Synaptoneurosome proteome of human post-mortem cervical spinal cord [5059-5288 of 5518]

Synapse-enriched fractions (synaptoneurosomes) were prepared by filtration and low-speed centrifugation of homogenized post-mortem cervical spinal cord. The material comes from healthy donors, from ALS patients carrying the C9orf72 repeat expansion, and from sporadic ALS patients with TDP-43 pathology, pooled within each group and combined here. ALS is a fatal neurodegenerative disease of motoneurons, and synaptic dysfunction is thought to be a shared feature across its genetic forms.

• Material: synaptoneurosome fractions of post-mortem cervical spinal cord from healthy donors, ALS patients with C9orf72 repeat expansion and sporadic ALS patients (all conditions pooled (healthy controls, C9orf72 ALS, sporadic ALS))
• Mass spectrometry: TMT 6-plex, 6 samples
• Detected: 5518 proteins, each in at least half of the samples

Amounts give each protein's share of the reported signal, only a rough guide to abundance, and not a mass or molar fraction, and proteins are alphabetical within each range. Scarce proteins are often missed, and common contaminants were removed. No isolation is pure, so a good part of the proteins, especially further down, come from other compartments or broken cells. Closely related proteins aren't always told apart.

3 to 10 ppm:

| gene | accession | protein name | annotated in |
| --- | --- | --- | --- |
| ABL2 | P42684 | Tyrosine-protein kinase ABL2 | cytoplasm and cytoskeleton |
| ADCK5 | Q3MIX3 | Uncharacterized aarF domain-containing protein kinase 5 | membrane |
| AFG2A | Q8NB90 | ATPase family gene 2 protein homolog A | cytoplasm and mitochondrion |
| AFTPH | Q6ULP2 | Aftiphilin | cytoplasm and perinuclear region |
| AKAP10 | O43572 | A-kinase anchor protein 10, mitochondrial | mitochondrion and membrane |
| AMOT/AMOTL1 | Q4VCS5 | Angiomotin | cell junction and tight junction |
| ANKHD1/ANKRD17 | Q8IWZ3 | Ankyrin repeat and KH domain-containing protein 1 | cytoplasm |
| ANP32A | P39687 | Acidic leucine-rich nuclear phosphoprotein 32 family member A | nucleus and cytoplasm |
| AP5B1 | Q2VPB7 | AP-5 complex subunit beta-1 |  |
| APOM | O95445 | Apolipoprotein M | secreted |
| ARL10 | Q8N8L6 | ADP-ribosylation factor-like protein 10 |  |
| ASCC2 | Q9H1I8 | Activating signal cointegrator 1 complex subunit 2 | nucleus |
| ATP9B | O43861 | Probable phospholipid-transporting ATPase IIB | Golgi |
| B9D2 | Q9BPU9 | B9 domain-containing protein 2 | cytoplasm and cytoskeleton |
| BLTP2 | Q14667 | Bridge-like lipid transfer protein family member 2 | cell membrane and endoplasmic reticulum |
| C2CD4C | Q8TF44 | C2 calcium-dependent domain-containing protein 4C |  |
| CD276 | Q5ZPR3 | CD276 antigen | membrane |
| CDKN1C | P49918 | Cyclin-dependent kinase inhibitor 1C | nucleus |
| CERS4 | Q9HA82 | Ceramide synthase 4 | endoplasmic reticulum |
| CPLANE1 | Q9H799 | Ciliogenesis and planar polarity effector 1 | membrane and cell projection |
| DDX23 | Q9BUQ8 | Probable ATP-dependent RNA helicase DDX23 | nucleus and chromosome |
| DDX24 | Q9GZR7 | ATP-dependent RNA helicase DDX24 | cytoplasm and nucleus |
| DDX42 | Q86XP3 | ATP-dependent RNA helicase DDX42 | cytoplasm and nucleus |
| DEF6 | Q9H4E7 | Differentially expressed in FDCP 6 homolog | cytoplasm and cell membrane |
| DLG3 | Q92796 | Disks large homolog 3 |  |
| DNAJB14 | Q8TBM8 | DnaJ homolog subfamily B member 14 | endoplasmic reticulum and nucleus |
| EI24 | O14681 | Etoposide-induced protein 2.4 homolog | nucleus and cytoplasm |
| ENTPD1 | P49961 | Ectonucleoside triphosphate diphosphohydrolase 1 | membrane and caveola |
| ENTPD5 | O75356 | Nucleoside diphosphate phosphatase ENTPD5 | endoplasmic reticulum and secreted |
| EPHB3 | P54753 | Ephrin type-B receptor 3 | cell membrane and cell projection |
| F13A1 | P00488 | Coagulation factor XIII A chain | cytoplasm and secreted |
| FAM184B | Q9ULE4 | Protein FAM184B |  |
| FAM219A | Q8IW50 | Protein FAM219A |  |
| FAT1 | Q14517 | Protocadherin Fat 1 | cell membrane and nucleus |
| FBXL8 | Q96CD0 | F-box/LRR-repeat protein 8 |  |
| FDFT1 | P37268 | Squalene synthase | endoplasmic reticulum |
| GALNT16 | Q8N428 | Polypeptide N-acetylgalactosaminyltransferase 16 | Golgi |
| GDAP2 | Q9NXN4 | Ganglioside-induced differentiation-associated protein 2 |  |
| GIGYF2 | Q6Y7W6 | GRB10-interacting GYF protein 2 |  |
| GIMAP1 | Q8WWP7 | GTPase IMAP family member 1 | endoplasmic reticulum and Golgi |
| GOLGA2 | Q08379 | Golgin subfamily A member 2 | Golgi and endoplasmic reticulum |
| GPR180 | Q86V85 | Integral membrane protein GPR180 | membrane |
| GTPBP6 | O43824 | Putative GTP-binding protein 6 |  |
| HECA | Q9UBI9 | Headcase protein homolog |  |
| HECW2 | Q9P2P5 | E3 ubiquitin-protein ligase HECW2 | cytoplasm and cytoskeleton |
| HMGN3 | Q15651 | High mobility group nucleosome-binding domain-containing protein 3 | nucleus |
| HNRNPAB | Q99729 | Heterogeneous nuclear ribonucleoprotein A/B | nucleus and cytoplasm |
| HSPB2 | Q16082 | Heat shock protein beta-2 | cytoplasm and nucleus |
| ICA1 | Q05084 | Islet cell autoantigen 1 | cytoplasm and cytosol |
| IFT22 | Q9H7X7 | Intraflagellar transport protein 22 homolog | cell projection and cilium |
| IGKV3D-20 | A0A0C4DH25 | Immunoglobulin kappa variable 3D-20 | secreted and cell membrane |
| IGLV3-21/IGLV3-9 | P80748 | Immunoglobulin lambda variable 3-21 | secreted and cell membrane |
| JOSD1 | Q15040 | Josephin-1 | cell membrane and cytoplasm |
| KCNC3 | Q14003 | Voltage-gated potassium channel KCNC3 | cell membrane and presynaptic cell membrane |
| KIAA1671 | Q9BY89 | Uncharacterized protein KIAA1671 |  |
| KIDINS220 | Q9ULH0 | Kinase D-interacting substrate of 220 kDa | membrane and late endosome |
| KIF21B | O75037 | Kinesin-like protein KIF21B | cytoplasm and cytoskeleton |
| LYAR | Q9NX58 | Cell growth-regulating nucleolar protein | nucleus and nucleolus |
| MCMBP | Q9BTE3 | Mini-chromosome maintenance complex-binding protein | nucleus |
| MELTF | P08582 | Melanotransferrin | cell membrane |
| MT-ATP6 | P00846 | ATP synthase F(0) complex subunit a | mitochondrion |
| MT1F | P04733 | Metallothionein-1F |  |
| MTMR12 | Q9C0I1 | Myotubularin-related protein 12 | cytoplasm and sarcoplasmic reticulum |
| MTMR14 | Q8NCE2 | Phosphatidylinositol-3,5-bisphosphate 3-phosphatase MTMR14 | cytoplasm |
| MVB12A | Q96EY5 | Multivesicular body subunit 12A | cytoplasm and nucleus |
| NAT1 | P18440 | Arylamine N-acetyltransferase 1 | cytoplasm |
| NT5C3B | Q969T7 | 7-methylguanosine phosphate-specific 5'-nucleotidase | cytoplasm |
| PAK3 | O75914 | Serine/threonine-protein kinase PAK 3 | cytoplasm |
| PARD3 | Q8TEW0 | Partitioning defective 3 homolog | cytoplasm and endomembrane system |
| PCMTD1 | Q96MG8 | Protein-L-isoaspartate O-methyltransferase domain-containing protein 1 | cytoplasm and membrane |
| PDE4D | Q08499 | 3',5'-cyclic-AMP phosphodiesterase 4D | apical cell membrane and cytoplasm |
| PDIA5 | Q14554 | Protein disulfide-isomerase A5 | endoplasmic reticulum |
| PDYN | P01213 | Proenkephalin-B | secreted |
| PIKFYVE | Q9Y2I7 | 1-phosphatidylinositol 3-phosphate 5-kinase | endosome membrane and early endosome membrane |
| PIP5KL1 | Q5T9C9 | Phosphatidylinositol 4-phosphate 5-kinase-like protein 1 | cytoplasm and membrane |
| PKN2 | Q16513 | Serine/threonine-protein kinase N2 | cytoplasm and nucleus |
| PLCG2 | P16885 | 1-phosphatidylinositol 4,5-bisphosphate phosphodiesterase gamma-2 | membrane raft |
| PLEKHH1 | Q9ULM0 | Pleckstrin homology domain-containing family H member 1 |  |
| PLEKHM2 | Q8IWE5 | Pleckstrin homology domain-containing family M member 2 | cytoplasm and lysosome |
| PLP2 | Q04941 | Proteolipid protein 2 | membrane |
| PLXND1 | Q9Y4D7 | Plexin-D1 | cell membrane and cell projection |
| PPAN | Q9NQ55 | Suppressor of SWI4 1 homolog | nucleus and nucleolus |
| PPIP5K1 | Q6PFW1 | Inositol hexakisphosphate and diphosphoinositol-pentakisphosphate kinase 1 | cytoplasm and cytosol |
| PPP2R1B | P30154 | Serine/threonine-protein phosphatase 2A 65 kDa regulatory subunit A beta isoform |  |
| PTDSS2 | Q9BVG9 | Phosphatidylserine synthase 2 | endoplasmic reticulum |
| PTPN12 | Q05209 | Tyrosine-protein phosphatase non-receptor type 12 | cytoplasm and cell junction |
| QSOX1 | O00391 | Sulfhydryl oxidase 1 | Golgi and secreted |
| RCHY1 | Q96PM5 | RING finger and CHY zinc finger domain-containing protein 1 | nucleus and cytoplasm |
| RNF121/RNF175 | Q9H920 | E3 ubiquitin ligase RNF121 | endoplasmic reticulum |
| RXRA/RXRG/RXRB | P19793 | Retinoic acid receptor RXR-alpha | nucleus and cytoplasm |
| SEC61A1 | P61619 | Protein transport protein Sec61 subunit alpha isoform 1 | endoplasmic reticulum |
| SEPHS1 | P49903 | Selenide, water dikinase 1 | cell membrane and nucleus |
| SERPINF2 | P08697 | Alpha-2-antiplasmin | secreted |
| SHC3 | Q92529 | SHC-transforming protein 3 |  |
| SLC1A5 | Q15758 | Neutral amino acid transporter B(0) | cell membrane and melanosome |
| SLC25A33 | Q9BSK2 | Solute carrier family 25 member 33 | mitochondrion |
| SLC39A11 | Q8N1S5 | Zinc transporter ZIP11 | cell membrane and nucleus |
| SNX16 | P57768 | Sorting nexin-16 | early endosome membrane and late endosome membrane |
| SNX21 | Q969T3 | Sorting nexin-21 | cytoplasmic vesicle membrane and early endosome membrane |
| SPAG17 | Q6Q759 | Sperm-associated antigen 17 | cytoplasm and cytoskeleton |
| SREBF2 | Q12772 | Sterol regulatory element-binding protein 2 | endoplasmic reticulum and Golgi |
| SRRT | Q9BXP5 | Serrate RNA effector molecule homolog | nucleus and nucleoplasm |
| STARD3NL | O95772 | STARD3 N-terminal-like protein | late endosome membrane |
| STK11 | Q15831 | Serine/threonine-protein kinase STK11 | nucleus and cytoplasm |
| SUPT16H | Q9Y5B9 | FACT complex subunit SPT16 | nucleus and chromosome |
| SVIL | O95425 | Supervillin | cell membrane and cytoplasm |
| TBC1D22A/TBC1D22B | Q8WUA7 | TBC1 domain family member 22A |  |
| TDRKH | Q9Y2W6 | Tudor and KH domain-containing protein | cytoplasm and mitochondrion |
| TIMM8A | O60220 | Mitochondrial import inner membrane translocase subunit Tim8 A | mitochondrion |
| TMEM231 | Q9H6L2 | Transmembrane protein 231 | cell projection and cilium membrane |
| TMEM41B | Q5BJD5 | Transmembrane protein 41B | endoplasmic reticulum and endomembrane system |
| TMUB1 | Q9BVT8 | Transmembrane and ubiquitin-like domain-containing protein 1 | membrane and postsynaptic cell membrane |
| TPD52L1 | Q16890 | Tumor protein D53 |  |
| TRIM16 | O95361 | Tripartite motif-containing protein 16 | cytoplasm |
| TRIP10 | Q15642 | Cdc42-interacting protein 4 | cytoplasm and cytoskeleton |
| TRUB1 | Q8WWH5 | Pseudouridylate synthase TRUB1 | nucleus and cytoplasm |
| UBAC1 | Q9BSL1 | Ubiquitin-associated domain-containing protein 1 | cytoplasm |
| UBAP1 | Q9NZ09 | Ubiquitin-associated protein 1 | cytoplasm and cytosol |
| UCK2 | Q9BZX2 | Uridine-cytidine kinase 2 |  |
| VKORC1 | Q9BQB6 | Vitamin K epoxide reductase complex subunit 1 | endoplasmic reticulum |
| VMA21 | Q3ZAQ7 | Vacuolar ATPase assembly integral membrane protein VMA21 | endoplasmic reticulum and cytoplasmic vesicle |
| ZC3H7B | Q9UGR2 | Zinc finger CCCH domain-containing protein 7B | nucleus |
| ZFR | Q96KR1 | Zinc finger RNA-binding protein | nucleus and cytoplasm |
| ZNF512 | Q96ME7 | Zinc finger protein 512 | nucleus |
| ZSWIM8 | A7E2V4 | Zinc finger SWIM domain-containing protein 8 | cytoplasm and cytosol |

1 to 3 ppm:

| gene name | protein id | description | annotated in |
| --- | --- | --- | --- |
| ABCB1 | P08183 | ATP-dependent translocase ABCB1 | cell membrane and apical cell membrane |
| ABCD2 | Q9UBJ2 | ATP-binding cassette sub-family D member 2 | peroxisome |
| ACAD10 | Q6JQN1 | Acyl-CoA dehydrogenase family member 10 |  |
| ACTBL2 | Q562R1 | Beta-actin-like protein 2 | cytoplasm and cytoskeleton |
| ADAMTS4 | O75173 | A disintegrin and metalloproteinase with thrombospondin motifs 4 | secreted and extracellular space |
| ADCK1 | Q86TW2 | AarF domain-containing protein kinase 1 | mitochondrion |
| ADGRB3 | O60242 | Adhesion G protein-coupled receptor B3 | cell membrane |
| AGAP2 | Q99490 | Arf-GAP with GTPase, ANK repeat and PH domain-containing protein 2 | cytoplasm and nucleus |
| ANAPC1 | Q9H1A4 | Anaphase-promoting complex subunit 1 |  |
| ARHGEF9 | O43307 | Rho guanine nucleotide exchange factor 9 | cytoplasm and postsynaptic density |
| ARIH2 | O95376 | E3 ubiquitin-protein ligase ARIH2 | nucleus and cytoplasm |
| B3GAT3 | O94766 | Galactosylgalactosylxylosylprotein 3-beta-glucuronosyltransferase 3 | Golgi |
| BACE1 | P56817 | Beta-secretase 1 | cell membrane and Golgi |
| CABP5 | Q9NP86 | Calcium-binding protein 5 | cytoplasm |
| CD40 | P25942 | Tumor necrosis factor receptor superfamily member 5 | cell membrane and secreted |
| CNNM1 | Q9NRU3 | Metal transporter CNNM1 | cell membrane |
| COLEC12 | Q5KU26 | Collectin-12 | membrane |
| COMMD7 | Q86VX2 | COMM domain-containing protein 7 | cytoplasmic vesicle |
| CPD | O75976 | Carboxypeptidase D | cell membrane |
| CSAD | Q9Y600 | Cysteine sulfinic acid decarboxylase |  |
| CTBS | Q01459 | Di-N-acetylchitobiase | lysosome |
| CTSZ | Q9UBR2 | Cathepsin Z | lysosome |
| DENND4C | Q5VZ89 | DENN domain-containing protein 4C | cytoplasmic vesicle membrane and cell membrane |
| DICER1 | Q9UPY3 | Endoribonuclease Dicer | cytoplasm and perinuclear region |
| DNAAF9 | Q5TEA3 | Dynein axonemal assembly factor 9 |  |
| DNAJC1 | Q96KC8 | DnaJ homolog subfamily C member 1 | endoplasmic reticulum and nucleus |
| DNER | Q8NFT8 | Delta and Notch-like epidermal growth factor-related receptor | cell membrane |
| DSTYK | Q6XUX3 | Dual serine/threonine and tyrosine protein kinase | cytoplasm and cell membrane |
| EFCAB14 | O75071 | EF-hand calcium-binding domain-containing protein 14 |  |
| EFNB1 | P98172 | Ephrin-B1 | cell membrane and membrane raft |
| GABPA | Q06546 | GA-binding protein alpha chain | nucleus |
| GABRA2/GABRA1 | P47869 | Gamma-aminobutyric acid receptor subunit alpha-2 | postsynaptic cell membrane and cell membrane |
| GNG2 | P59768 | Guanine nucleotide-binding protein G(I)/G(S)/G(O) subunit gamma-2 | cell membrane |
| HAGHL | Q6PII5 | Hydroxyacylglutathione hydrolase-like protein |  |
| HEXD | Q8WVB3 | Hexosaminidase D | cytoplasm and nucleus |
| HIGD1A/HIGD1C | Q9Y241 | HIG1 domain family member 1A, mitochondrial | mitochondrion |
| HNRNPUL1 | Q9BUJ2 | Heterogeneous nuclear ribonucleoprotein U-like protein 1 | nucleus |
| IFFO2/IFFO1 | Q5TF58 | Intermediate filament family orphan 2 |  |
| IFI16 | Q16666 | Gamma-interferon-inducible protein 16 | nucleus and cytoplasm |
| IGF2BP2 | Q9Y6M1 | Insulin-like growth factor 2 mRNA-binding protein 2 | nucleus and cytoplasm |
| IGFBP5 | P24593 | Insulin-like growth factor-binding protein 5 | secreted and cytoplasm |
| IGKV1-6/IGKV1-17/IGKV1D-39/… | A0A0C4DH72 | Immunoglobulin kappa variable 1-6 | secreted and cell membrane |
| IL1RAP | Q9NPH3 | Interleukin-1 receptor accessory protein | cell membrane and secreted |
| IRAK1 | P51617 | Interleukin-1 receptor-associated kinase 1 | cytoplasm and nucleus |
| IRF9 | Q00978 | Interferon regulatory factor 9 | cytoplasm and nucleus |
| ITGA5 | P08648 | Integrin alpha-5 | cell membrane and cell junction |
| KPNA2 | P52292 | Importin subunit alpha-1 | cytoplasm and nucleus |
| LGALS7 | P47929 | Galectin-7 | cytoplasm and nucleus |
| LIN7B | Q9HAP6 | Protein lin-7 homolog B | cell membrane and basolateral cell membrane |
| LRP2 | P98164 | Low-density lipoprotein receptor-related protein 2 | apical cell membrane and endosome lumen |
| LRRC49 | Q8IUZ0 | Leucine-rich repeat-containing protein 49 | cytoplasm and cytoskeleton |
| MCF2L | O15068 | Guanine nucleotide exchange factor DBS | cytoplasm and cell membrane |
| METTL14 | Q9HCE5 | N(6)-adenosine-methyltransferase non-catalytic subunit METTL14 | nucleus |
| MID2 | Q9UJV3 | Probable E3 ubiquitin-protein ligase MID2 | cytoplasm and cytoskeleton |
| MOXD1 | Q6UVY6 | DBH-like monooxygenase protein 1 | endoplasmic reticulum |
| MYBBP1A | Q9BQG0 | Myb-binding protein 1A | cytoplasm and nucleus |
| N4BP1 | O75113 | NEDD4-binding protein 1 | cytoplasm and cytosol |
| NECAB2 | Q7Z6G3 | N-terminal EF-hand calcium-binding protein 2 | cytoplasm and cell projection |
| NEK6 | Q9HC98 | Serine/threonine-protein kinase Nek6 | cytoplasm and nucleus |
| NOLC1 | Q14978 | Nucleolar and coiled-body phosphoprotein 1 | nucleus and nucleolus |
| NUP160 | Q12769 | Nuclear pore complex protein Nup160 | nucleus and nuclear pore complex |
| PATJ | Q8NI35 | InaD-like protein | cell junction and tight junction |
| PDF | Q9HBH1 | Peptide deformylase, mitochondrial | mitochondrion |
| PEX6 | Q13608 | Peroxisomal ATPase PEX6 | cytoplasm and cytosol |
| PKP2 | Q99959 | Plakophilin-2 | nucleus and cell junction |
| PLEKHF1 | Q96S99 | Pleckstrin homology domain-containing family F member 1 | nucleus and cytoplasm |
| PLEKHG1 | Q9ULL1 | Pleckstrin homology domain-containing family G member 1 |  |
| PLOD3 | O60568 | Multifunctional procollagen lysine hydroxylase and glycosyltransferase LH3 | rough endoplasmic reticulum and endoplasmic reticulum |
| PLPPR1 | Q8TBJ4 | Phospholipid phosphatase-related protein type 1 | cell membrane and cell projection |
| PPIE | Q9UNP9 | Peptidyl-prolyl cis-trans isomerase E | nucleus |
| PRRC2C | Q9Y520 | Protein PRRC2C | cytoplasm and stress granule |
| PSMG2 | Q969U7 | Proteasome assembly chaperone 2 | nucleus |
| PTPRJ | Q12913 | Receptor-type tyrosine-protein phosphatase eta | cell membrane and cell projection |
| RASAL2 | Q9UJF2 | Ras GTPase-activating protein nGAP |  |
| RASSF8 | Q8NHQ8 | Ras association domain-containing protein 8 |  |
| RBCK1 | Q9BYM8 | RanBP-type and C3HC4-type zinc finger-containing protein 1 |  |
| RBP4 | P02753 | Retinol-binding protein 4 | secreted |
| RIMBP2 | O15034 | RIMS-binding protein 2 | cell membrane and synapse |
| RMDN2 | Q96LZ7 | Regulator of microtubule dynamics protein 2 | membrane and cytoplasm |
| RNF130 | Q86XS8 | E3 ubiquitin-protein ligase RNF130 | membrane and cytoplasm |
| SBSPON | Q8IVN8 | Somatomedin-B and thrombospondin type-1 domain-containing protein | secreted and extracellular space |
| SCYL2 | Q6P3W7 | SCY1-like protein 2 | cytoplasmic vesicle and clathrin-coated vesicle |
| SDCCAG8 | Q86SQ7 | Serologically defined colon cancer antigen 8 | cytoplasm and cytoskeleton |
| SENP5 | Q96HI0 | Sentrin-specific protease 5 | nucleus and nucleolus |
| SF3B4 | Q15427 | Splicing factor 3B subunit 4 | nucleus |
| SLC5A3 | P53794 | Sodium/myo-inositol cotransporter | apical cell membrane and basolateral cell membrane |
| SLC7A1 | P30825 | High affinity cationic amino acid transporter 1 | cell membrane |
| SPCS3 | P61009 | Signal peptidase complex subunit 3 | endoplasmic reticulum |
| SPEN | Q96T58 | Msx2-interacting protein | nucleus |
| STK16 | O75716 | Serine/threonine-protein kinase 16 | cytoplasm and perinuclear region |
| STX6 | O43752 | Syntaxin-6 | Golgi and recycling endosome membrane |
| TM9SF1 | O15321 | Transmembrane 9 superfamily member 1 | lysosome and cytoplasmic vesicle |
| TMEM132A | Q24JP5 | Transmembrane protein 132A | Golgi and endoplasmic reticulum |
| TMEM143 | Q96AN5 | Transmembrane protein 143 | membrane |
| TMEM165 | Q9HC07 | Putative divalent cation/proton antiporter TMEM165 | Golgi |
| TMEM63B | Q5T3F8 | Mechanosensitive cation channel TMEM63B | cell membrane and endoplasmic reticulum |
| TNXB | P22105 | Tenascin-X | secreted and extracellular space |
| TOR1AIP2 | Q8NFQ8 | Torsin-1A-interacting protein 2 | endoplasmic reticulum and nucleus |
| TPRKB | Q9Y3C4 | EKC/KEOPS complex subunit TPRKB | cytoplasm and cytosol |
| TTC4 | O95801 | Tetratricopeptide repeat protein 4 | nucleus and nucleoplasm |
| TTYH3 | Q9C0H2 | Protein tweety homolog 3 | cell membrane |
| UQCC4 | Q4G0I0 | Ubiquinol-cytochrome c reductase complex assembly factor 4 | mitochondrion |
| USP19 | O94966 | Ubiquitin carboxyl-terminal hydrolase 19 | endoplasmic reticulum |
| VASN | Q6EMK4 | Vasorin | membrane and secreted |
| VLDLR | P98155 | Very low-density lipoprotein receptor | cell membrane and membrane |